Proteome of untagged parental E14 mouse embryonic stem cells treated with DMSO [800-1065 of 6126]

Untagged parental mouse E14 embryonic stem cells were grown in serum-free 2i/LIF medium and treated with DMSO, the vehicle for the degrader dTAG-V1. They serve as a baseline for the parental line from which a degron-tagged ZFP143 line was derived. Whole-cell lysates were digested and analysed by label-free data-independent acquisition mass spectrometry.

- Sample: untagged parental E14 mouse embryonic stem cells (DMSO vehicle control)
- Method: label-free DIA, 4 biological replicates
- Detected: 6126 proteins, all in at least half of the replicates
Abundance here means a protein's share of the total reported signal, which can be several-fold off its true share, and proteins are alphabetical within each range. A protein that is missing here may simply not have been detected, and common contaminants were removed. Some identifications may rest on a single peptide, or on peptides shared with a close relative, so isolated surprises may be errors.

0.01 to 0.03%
Aatf; Abi1; Acaa1a; Acaa2; Acot9; Actl6a; Actr1a/Actr1b; Actr2; Actr3; Aifm1; Aimp2; Akr1a1; Aldh9a1; Apoe; Asf1a/Asf1b; Atp4a/Atp1a3/Atp1a2/…; Atp5f1c; Atxn10; Bag6; Bax; Blvrb; Brca1; Brix1; Btf3l4.
Bzw1; Cars1; Casp3; Cat; Ccar1; Cdc42; Cdh1; Cdk2; Cdk2ap1; Chchd3; Chmp1a; Chmp4b; Ciapin1; Ckap2l; Cks2; Clpp; Cog1; Copg2/Copg1; Cox5a; Cox6b1; Cox6c; Crip1; Csnk2a1; Csrp2.
Cstf2; Ctbp2; Ctnnd1; Ctps1; Cyb5a; Cyb5b; Cyb5r3; Cycs; Ddah2; Ddx1; Ddx27; Ddx42; Ddx51; Dlst; Dnaja2; Dnajc21; Dnmt1; Dnpep; Dnttip2; Dync1h1; Eed; Eif4g2; Emc8; Emd.
Epb41l2; Erp44; Fkbp9; Frg1; Gars1; Gatad1; Glrx3; Gng5; H1-0; H2ac21; Hdac1/Hdac2; Hebp1; Hexb; Hmbs; Hprt1; Hspbap1; Hsph1; Hypk; Iars1; Idh3g; Ifitm3; Ik; Imp4; Itgb1.
Jade1; Jpt2; Kdm3b; Khdrbs1; Kpna3; Lactb2; Larp4; Lin7c; Lire1/Fnbp1; Lman1; Lsm3; Luc7l3; Macf1; Map1s; Mapre1; Mars1; Mesd; Mfap1a/Mfap1b; Mns1; Mta2; Mtap; Mtatp8; Mtrex; Myg1.
Naa11/Naa10; Ncaph; Ndufb8; Ndufs1; Nemf; Nhp2; Nit2; Nmd3; Nob1; Npepps; Nsa2; Nsf; Numa1; Nup133; Nup214; Nup35; Nup98; Odf2; Pdcd11; Pdcd5; Pdcd6ip; Pdlim1; Pds5a; Pds5b.
Pes1; Pfdn6; Pfkp; Pgls; Pgm3; Plaa; Plekhf2; Plpbp; Pmpcb/Uqcrc1; Polr2k; Ppie; Ppm1g; Ppp1r14b; Prmt5; Prpf3; Prpf6; Prpf8; Prrc2b; Prrc2c/Prrc2b/Prrc2a; Psma5; Psmb1; Psmd5; Psmd7; Psme3.
Pspc1; Rab18; Rab35; Rbm7; Rbpms2; Rcc1; Rdx; Rest; Rex1bd; Rnf2; Rnmt; Rpl22l1; Rpn1; Rps27l; Rrp1; Rrp1b; Rsrc2; Sall4; Sart1; Sec22b; Sec23ip; Septin11/Septin8/Septin6; Septin9; Sf3a1.
Sf3b6; Sh3bgrl3; Slc2a3; Slc7a5; Slk; Slx9; Smc1a; Smndc1; Smtnl2; Smu1; Snrnp200; Snrpb2; Snw1; Snx5; Son; Spast; Spout1; Sptan1; Ssu72; Stoml2; Sucla2; Tbcc; Thumpd1; Tia1/Tial1.
Tigar; Timm13; Timm8b; Tln1; Tma7; Tmsb10; Tnks1bp1; Tpd52; Tpm4; Trip12; Trmt112; Tuba4a/Tuba1c; Tubb2a/Tubb2b; Txndc12; Tyms; Ube2o; Ube2z; Ubl5; Ubqln1; Uggt1; Umps; Uqcrc2; Uqcrh; Usp10.
Usp39; Usp5; Vcl; Vrk1; Wdr43; Xpo1; Ybx3; Zfp2; Zfp57; Znf706; Znrd2.

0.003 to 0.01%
Cbx1; Dtymk; Eif5b; Gtf2e1; Isyna1; Krr1; Lgals3; Lsm6; Nudt21.
Pcdhb14; Polr2f; Rcn1; S100a11; Sh3gl2; Wdr18.